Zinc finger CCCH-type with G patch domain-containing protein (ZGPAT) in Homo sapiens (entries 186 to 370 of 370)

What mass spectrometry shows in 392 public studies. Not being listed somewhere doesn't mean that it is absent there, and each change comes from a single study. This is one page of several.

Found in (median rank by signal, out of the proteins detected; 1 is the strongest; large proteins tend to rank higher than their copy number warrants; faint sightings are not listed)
  VCaP cells; rank 4200 of 7100 (1 study)
  NCI-H2030 cells; rank 4000 of 6200 (1 study)
  SEM cells; rank 4500 of 8100 (1 study)
  iPSC-derived macrophages; rank 4800 of 9100 (1 study)
  A2780 cells; rank 4400 of 7600 (2 studies, 4100 to 4700)
  iPSC-derived neuronal cells; rank 4400 of 7600 (1 study)
  head and neck squamous cell carcinoma tumor; rank 4900 of 9200 (1 study)
  PC-3 cells; rank 4400 of 7500 (5 studies, 3000 to 5400)
  GP2d cells; rank 4000 of 6200 (1 study)
  colon organoids; rank 4200 of 6800 (1 study)
  BT-549 cells; rank 4400 of 7500 (1 study)
  pericytes (Homo sapiens with Severe acute respiratory syndrome coronavirus 2); rank 4100 of 6500 (1 study)
  Huh7 cells (Homo sapiens with Severe acute respiratory syndrome coronavirus 2); rank 4400 of 7600 (1 study)
  T-REx-293 cells; rank 4800 of 8900 (1 study)
  gastric cancer cell lines; rank 4400 of 7500 (1 study)
  pericytes (Homo sapiens with Human immunodeficiency virus 1 with Severe acute respiratory syndrome coronavirus 2); rank 4100 of 6500 (1 study)
  SK-N-BE(2) cells (Homo sapiens with Human alphaherpesvirus 3); rank 3800 of 5600 (1 study)
  mobilized peripheral blood CD34+ cells; rank 4700 of 8300 (1 study)
  N/TERT-1 keratinocytes; rank 4300 of 6900 (1 study)
  lung; rank 4800 of 8800 (1 study)
  SW620 cells; rank 4400 of 7300 (2 studies, 3800 to 5100)
  SH-SY5Y cells; rank 4800 of 8600 (8 studies, middle half 4400 to 5300)
  bone marrow mesenchymal stem cells; rank 4400 of 7100 (1 study)
  RS4;11 cells; rank 4000 of 5800 (1 study)
  A431 cells; rank 4600 of 7900 (1 study)
  EBC-1 cells; rank 4400 of 7100 (1 study)
  urothelial cells (Homo sapiens with BK polyomavirus); rank 4500 of 7500 (1 study)
  cultured cancer cells; rank 4800 of 8300 (1 study)
  HEL92.1.7 cells; rank 4000 of 5800 (1 study)
  fibroblasts (Homo sapiens with Murine respirovirus); rank 4500 of 7300 (1 study)
  leukemic stem/progenitor cells; rank 4600 of 7800 (1 study)
  hTERT RPE-1 cells; rank 4600 of 7800 (2 studies, 3700 to 5600)
  BE(2)-C cells; rank 4500 of 7400 (1 study)
  NCI-H1568 cells; rank 4500 of 7200 (1 study)
  COR-L24 cells; rank 4900 of 8500 (1 study)
  HPAC cells; rank 4100 of 6100 (1 study)
  Flp-In 293 cells; rank 4600 of 7700 (1 study)
  MEL202 R625G-DEG cells; rank 4700 of 7900 (1 study)
  induced hepatocytes; rank 4100 of 5900 (1 study)
  urothelial cells; rank 4600 of 7500 (1 study)
  CD8+ CAR-T cells; rank 4300 of 6400 (1 study)
  giant cell tumor of bone cells; rank 4500 of 7000 (1 study)
  iPSC-derived cardiac cells; rank 4400 of 6800 (1 study)
  luminal progenitor cells; rank 4100 of 5800 (1 study)
  kidney cortex; rank 4200 of 6200 (1 study)
  MAST109 cells; rank 5000 of 8700 (1 study)
  Mast97 cells; rank 5000 of 8700 (1 study)
  OV81.2 cells; rank 4600 of 7200 (1 study)
  293T cells; rank 4700 of 7600 (1 study)
  293T cells (Homo sapiens with Severe acute respiratory syndrome coronavirus 2); rank 4700 of 7600 (1 study)
  MDA-MB-468 cells; rank 5600 of 11000 (1 study)
  SUM159PT cells; rank 4500 of 6800 (2 studies, 4400 to 4600)
  tumor; rank 4300 of 6200 (1 study)
  liver; rank 4700 of 7500 (2 studies, 4200 to 5200)
  OV231 cells; rank 4600 of 7200 (1 study)
  foreskin fibroblasts; rank 4700 of 7200 (1 study)
  neural progenitor cells; rank 4700 of 7500 (2 studies, 4700 to 4800)
  MFM223 and MDA-MB-231 cells; rank 4600 of 6900 (1 study)
  NB1 cells; rank 5000 of 8300 (2 studies, 4600 to 5400)
  OVCAR-3 cells; rank 5100 of 8700 (2 studies, 4300 to 6000)
  fibroblasts (Homo sapiens with human cytomegalovirus); rank 4500 of 6600 (1 study)
  medulloblastoma; rank 5000 of 8200 (1 study)
  HAP1 cells; rank 5000 of 8100 (4 studies, 4600 to 5700)
  pericytes; rank 4500 of 6500 (1 study)
  skin organoid epidermis; rank 4700 of 7100 (1 study)
  Ramos cells; rank 4600 of 6800 (1 study)
  medulloblastoma tumor; rank 5100 of 8300 (1 study)
  osteosarcoma cells; rank 4700 of 7100 (1 study)
  LNCaP cells; rank 4900 of 7700 (2 studies, 3800 to 6000)
  renal proximal tubular epithelial cells (Homo sapiens with BK polyomavirus); rank 4800 of 7500 (1 study)
  fibroblasts; rank 4800 of 7500 (2 studies, 4500 to 5200)
  DLD-1 cells; rank 5300 of 8900 (3 studies, 3800 to 5300)
  IMR-90 cells; rank 4800 of 7500 (1 study)
  TEX cells; rank 4600 of 6800 (1 study)
  breast tumor; rank 4600 of 6700 (1 study)
  HFFF-TERT fibroblasts (Homo sapiens with Vaccinia virus); rank 4800 of 7200 (1 study)
  WM239A cells; rank 4800 of 7200 (1 study)
  iPSC-derived cardiomyocytes; rank 4600 of 6500 (3 studies, 3200 to 5000)
  KBM-7 cells; rank 4900 of 7500 (1 study)
  HFFF-TERT fibroblasts; rank 4800 of 7000 (1 study)
  iPSC-derived neurons; rank 5100 of 8100 (2 studies, 5100 to 5200)
  TT cells; rank 5200 of 8100 (1 study)
  osteoblasts; rank 4900 of 7100 (1 study)
  renal proximal tubular epithelial cells; rank 5000 of 7500 (1 study)
  endothelial colony forming cells; rank 5300 of 8300 (1 study)
  KCNR cells; rank 5600 of 8700 (1 study)
  SW1463 cells; rank 5600 of 8600 (1 study)
  valve interstitial cells; rank 5300 of 7600 (1 study)
  MCF10A cells; rank 5600 of 8400 (2 studies, 5000 to 6100)
  NCI-H660 cells; rank 5900 of 9500 (1 study)

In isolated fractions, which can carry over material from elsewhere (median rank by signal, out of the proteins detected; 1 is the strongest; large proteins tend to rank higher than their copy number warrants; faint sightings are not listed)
  K562 cells, lysosomal insoluble fraction; rank 50 of 3600 (1 study)

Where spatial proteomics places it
  nucleus; U2OS cells, NCI-H1975 cells, NCI-H2009 cells, Flp-In 293 cells, CFBE41o- cells

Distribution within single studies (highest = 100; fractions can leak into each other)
  HCC1419 cells 100, MCF7 cells 53, SUM149PT cells 50, BT-20 cells 41, down to HCC1143 cells 32
  SD-1 cells 100, UT-7 cells 92, PL-21 cells 71, OCI-AML2 cells 69, down to Kasumi-1 cells 27
  SK-MEL-3 cells 100, SK-MEL-1 cells 50, RPMI-7951 cells 27, A375 cells 26, down to SH-4 cells 17
  SU.86.86 cells 100, KYSE-270 cells 89, COR-L24 cells 54, TT cells 39
  Jurkat cells 100, CAL-33 cells 90, HEK293T cells 58, SK-N-AS cells 48
  Hep3B cells 100, HuH-1 cells 94, HepG2 cells 81, Huh7 cells 77, down to SNU-182 cells 38
  MCF7 cells 100, Jurkat cells 98, SK-MEL-147 cells 83, NCI-H2030 cells 81, down to A431 cells 22
  AsPC-1 cells 100, MIA PaCa-2 cells 95, SW1990 cells 78, PANC-1 cells 71, down to Panc 10.05 cells 44
  MOLM-16 cells 100, NOMO-1 cells 63, K562 cells 42

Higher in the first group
  NS1 G184R vs NS1 G184 virus (dsRNA-binding mutant, F103/M106 background) — human A549 cells — quantified only in dsRBD mutant FM G184R (n=6)
  3D culture vs 2D adherent culture, control shGFP cells — human A673 Ewing sarcoma cells — 1.5× (n=3)
  ancestral SARS-CoV-2 (7 days) vs UV-inactivated ancestral virus — human Calu-3 lung adenocarcinoma cells — 1.3× (n=3)
  FBL knockdown vs scrambled control, 48 h — cultured human cells — 1.4× (n=3)
  auxin-induced UPF1 depletion (24 h) vs DMSO — human HCT116 cells with auxin-inducible degron-tagged UPF1 — 1.6× (n=4)
  heat shock vs control — crude chromatin fraction of human HEK293 cells — 3.7× (n=3)
  heat shock followed by recovery vs control — crude chromatin fraction of human HEK293 cells — 3.5× (n=3)
  iPSC 201B7 vs parental dermal fibroblasts — human induced pluripotent stem cells 201B7 vs human dermal fibroblasts HDF1388 in culture — quantified only in iPSC (n=3)
  lymphocyte-rich hepatocellular carcinoma vs adjacent normal tissue — formalin-fixed paraffin-embedded liver tissue from patients with hepatocellular carcinoma — 1.6× (n=13)
  co-culture with neural progenitor cells vs spheroids alone — human MCF-7 breast cancer cells FACS-sorted from 3D spheroids — 1.3× (n=4)
  12 h after enzymatic dissociation vs undissociated monolayer — human induced pluripotent stem cell-derived retinal pigment epithelium monolayers — 1.3× (n=3)
  48 h after enzymatic dissociation vs undissociated monolayer — human induced pluripotent stem cell-derived retinal pigment epithelium monolayers — 1.4× (n=3)
  10 µM TBBPS vs DMSO (4 days) — in vitro differentiated human SGBS adipocytes — 1.5× (n=4)
  MZ1-resistant vs parental — human SUM159 breast cancer cells — 1.5× (n=4)
  TBXT-inhibiting DARPin D4 vs control DARPin E3_5, both with non-targeting sgRNA — human UM-Chor1 chordoma cells expressing Cas9 — 1.7× (n=3)
  TBXT-inhibiting DARPin D4 vs control DARPin E3_5, both with IGFBP3 knockout — human UM-Chor1 chordoma cells expressing Cas9 — 1.5× (n=3)

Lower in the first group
  6 Gy irradiation (48 h) vs untreated, in PBRM1 knockout cells — human 1BR3-hTERT immortalized fibroblasts — 1.6× (n=2)
  22Rv1 prostate cancer cells vs benign RWPE-1 cells, both in MEM — human 22Rv1 prostate cancer cells vs human RWPE-1 benign prostate epithelial cells — 3.1× (n=3)
  CR-1-31-B (10 nM, 36 h) vs DMSO — human A375 melanoma cells — 2.1× (n=4)
  CR-1-31-B (10 nM, 36 h) vs DMSO — BRAF-inhibitor-resistant human A375R melanoma cells selected with PLX4032 — 1.7× (n=4)
  3D culture vs 2D culture — human C3A hepatocellular carcinoma cells — 1.5× (n=3)
  cortical organoids (IDMA medium) vs undifferentiated iPSCs — 10-week cortical organoids differentiated from human induced pluripotent stem cells vs human induced pluripotent stem cells (UCLiOO017-A-1 line) — 9.4× (n=3)
  doxycycline-induced EWSR1-FLI1 knockdown vs untreated — human EW-1 Ewing sarcoma cells with doxycycline-inducible EWSR1-FLI1 shRNA — 1.5× (n=3)
  DMAC1 knockout vs wild type — human HEK293T cells — 1.8× (n=3)
  serum starvation (0.01% FBS, 1 day) vs complete medium — proliferative early-passage human IMR90 lung fibroblasts — 1.7× (n=3)
  Ngn2-induced neurons (18 days) vs hiPSCs — human hiPSC-derived Ngn2-induced neurons vs human hiPSCs — 4.1× (n=2)
  day 2 vs day 0 of neuronal differentiation — H9 human embryonic stem cells differentiating into induced neurons by NGN2 induction — 1.4× (n=2)
  day 4 vs day 0 of neuronal differentiation — H9 human embryonic stem cells differentiating into induced neurons by NGN2 induction — 1.5× (n=2)
  day 6 vs day 0 of neuronal differentiation — H9 human embryonic stem cells differentiating into induced neurons by NGN2 induction — 1.4× (n=2)
  day 8 vs day 0 of neuronal differentiation — H9 human embryonic stem cells differentiating into induced neurons by NGN2 induction — 1.9× (n=2); this study has 2 more such comparisons
  day 7 of neuronal induction vs undifferentiated iPSCs — human iPSC-derived cells carrying doxycycline-inducible NGN2, cultured feeder-free — 1.9× (n=3)
  day 14 of neuronal induction vs undifferentiated iPSCs — human iPSC-derived cells carrying doxycycline-inducible NGN2, cultured feeder-free — 2× (n=3)
  day 7 of neuronal differentiation vs undifferentiated iPSCs — human KOLF2.1J iPSCs differentiated into neurons in culture — 1.6× (n=5)
  day 10 of neuronal differentiation vs undifferentiated iPSCs — human KOLF2.1J iPSCs differentiated into neurons in culture — 2.2× (n=5)
  day 14 of neuronal differentiation vs undifferentiated iPSCs — human KOLF2.1J iPSCs differentiated into neurons in culture — 2.3× (n=5)
  day 21 of neuronal differentiation vs undifferentiated iPSCs — human KOLF2.1J iPSCs differentiated into neurons in culture — 2.6× (n=5)
  day 28 of neuronal differentiation vs undifferentiated iPSCs — human KOLF2.1J iPSCs differentiated into neurons in culture — 3.1× (n=5)
  chronic BRAF-inhibitor resistant vs parental, both DMSO-treated — human K029A melanoma cells — 1.5× (n=3)
  heat shock (0 h recovery) vs mock shock — NP-40-soluble proteins of human K562 cells — 2.9× (n=3)
  heat shock (1 h recovery) vs mock shock — NP-40-soluble proteins of human K562 cells — 1.6× (n=3)
  heat shock (2 h recovery) vs mock shock — NP-40-soluble proteins of human K562 cells — 2.3× (n=3)
  ATP6V1E1 knockdown vs non-targeting control — lysosomes isolated by Lyso-IP from human K562 CRISPRi cells (total lysosomal extract) — 2.3× (n=3)
  LNCaP prostate cancer cells vs benign RWPE-1 cells, both in MEM — human LNCaP prostate cancer cells vs human RWPE-1 benign prostate epithelial cells — 2.6× (n=3)
  palbociclib (7 days) vs DMSO, in serum-containing medium — human MDA-MB-231 breast cancer cells — 2.3× (n=2)
  palbociclib (7 days) vs DMSO, serum-free medium for the last 24 h — human MDA-MB-231 breast cancer cells — 2.2× (n=3)
  radioresistant vs parental (radiosensitive) — human MDA-MB-231 triple-negative breast cancer cells — 2.4× (n=3)
  crenolanib plus HPI-1 combination vs DMSO control — human MOLM-14 acute myeloid leukemia cells — 1.3× (n=3)
  day 59 duct-like organoids vs day 13 pancreatic progenitors — pancreatic cells differentiated in vitro from human embryonic stem cell line HUES8 — 1.4× (n=3)
  500 nM brequinar (7 days) vs DMSO — human PaTu-8902 pancreatic cancer cells — 1.3× (n=3)
  5 uM brequinar (7 days) vs DMSO — human PaTu-8902 pancreatic cancer cells — 1.5× (n=3)
  PC3 prostate cancer cells vs benign RWPE-1 cells, both in MEM — human PC3 prostate cancer cells vs human RWPE-1 benign prostate epithelial cells — 1.6× (n=3)
  β-boswellic acid (50 µM, 48 h) vs untreated — human PC-3 prostate cancer cells — 1.6× (n=3)
  day 8 vs day 0 of neuronal induction, 2D culture — human ReNcell neural stem cells differentiated into neurons — 1.5× (n=2)
  day 18 vs day 0 of neuronal induction, 2D culture — human ReNcell neural stem cells differentiated into neurons — 1.6× (n=2)
  day 8 vs day 0 of neuronal induction, 3D culture — human ReNcell neural stem cells differentiated into neurons — 1.3× (n=2)
  day 18 vs day 0 of neuronal induction, 3D culture — human ReNcell neural stem cells differentiated into neurons — 1.3× (n=2)
  KSFM vs MEM culture medium in RWPE-1 cells — human RWPE-1 benign prostate epithelial cells — 1.5× (n=3)
  chronic vs acute stimulation at day 6 — in vitro stimulated primary human T cells — 3.9× (n=3)
  Semliki Forest virus infection vs mock — human THP-1 cells — 2.3× (n=4)
  aging vs control — human WI-38 fibroblast cells — 1.5×

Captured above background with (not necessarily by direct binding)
  DHX15 pull-down vs control IgG — immunoprecipitates from cultured human cells carrying a control Renilla sgRNA — 12× (n=3)
  EZH2 pull-down vs IgG control — anti-EZH2 pull-downs from human DIPG007 diffuse midline glioma cells vs anti-IgG control pull-downs from human DIPG007 diffuse midline glioma cells — quantified only in EZH2 IP (n=3)
  RBM42-APEX2 pull-down vs parental control without APEX2, both etoposide-treated — streptavidin pull-downs of biotinylated nuclear proteins from human HCT116 cells — quantified only in RBM42-APEX2 etoposide (n=3)
  wild-type iRhom2-3xHA pull-down vs GFP control — anti-HA immunoprecipitates from human HEK293 cells stably expressing GFP or HA-tagged mouse iRhom2 — quantified only in wild-type iRhom2 (n=3)
  EYA4-APEX vs cytosolic APEX — APEX proximity-labelling streptavidin pull-downs from human HEK293 cells expressing mu-opioid receptor — 5.7× (n=3)
  EGFP-MAST1 truncation mast116 pull-down vs EGFP alone — GFP-Trap pull-downs from human HEK293 cells overexpressing EGFP-tagged constructs — 12× (n=3)
  EGFP-MAST1 truncation mast168 pull-down vs EGFP alone — GFP-Trap pull-downs from human HEK293 cells overexpressing EGFP-tagged constructs — 12× (n=3)
  3xFLAG-SidL-H571A pull-down vs 3xFLAG-GFP pull-down — anti-FLAG pull-downs from human HEK293T cells transfected with 3xFLAG-tagged constructs — quantified only in SidL-H571A bait (n=3)
  EV RNA-tagged pull-down vs control, 3 h co-incubation — RNA-binding protein pull-downs from human Jurkat T cells co-incubated with EVs from RBE cells — 6.6× (n=3)
  EV RNA-tagged pull-down vs control, 5 h co-incubation — RNA-binding protein pull-downs from human Jurkat T cells co-incubated with EVs from RBE cells — 8.6× (n=3)
  probe XO44 (2 µM, 1 h) vs DMSO — probe-labelled proteins enriched by NeutrAvidin pull-down from human Jurkat cells — 10× (n=3)
  MYB ChIP vs IgG ChIP, both dTAG-treated — ChIP pull-downs of crosslinked chromatin from human Jurkat cells — quantified only in dTAG MYB (n=4)
  XO44 probe vs DMSO without probe — streptavidin pull-downs from human MV4-11 cells — quantified only in MV4-11 XO44 (n=2)
  1 µM XO44 probe vs no probe (DMSO only) — XO44 probe pull-downs from human MV4-11 cells — quantified only in Probe only (n=2)

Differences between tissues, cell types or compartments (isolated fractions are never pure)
  fibroblasts vs iPSCs — Homo sapiens — 1.7× lower (n=3)
  nuclear fraction vs cytoplasmic fraction — Homo sapiens HEK293F cells — quantified only in nucleus input (n=4)
  HepG2 cells vs PH5CH hepatocytes — Homo sapiens — 2× higher (n=3)
  HLE cells vs PH5CH hepatocytes — Homo sapiens — 1.8× higher (n=3)

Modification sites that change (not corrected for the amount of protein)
  S373 phosphorylation (Q8N5A5): 30 min anti-IgM stimulation vs unstimulated, both with DMSO solvent — human BL-2 Burkitt lymphoma cells — 1.9× lower (n=2)
  S373 phosphorylation (Q8N5A5): 10% serum (10 min) vs untreated — human BT-474 cells — 3.1× lower (n=4)
  S373 phosphorylation (Q8N5A5): 10% serum (10 min) vs untreated — human HaCaT cells — 2.1× higher (n=4)
  S373 phosphorylation (Q8N5A5): cisplatin for 24 h vs untreated, V5-CT45 cells — human OVCAR5 ovarian cancer cells — 2.4× lower (n=4)
  S373 phosphorylation (Q8N5A5): 10 µM KBU2046 (4 h) vs vehicle — human PC3 prostate cancer cells — 1.7× higher (n=3)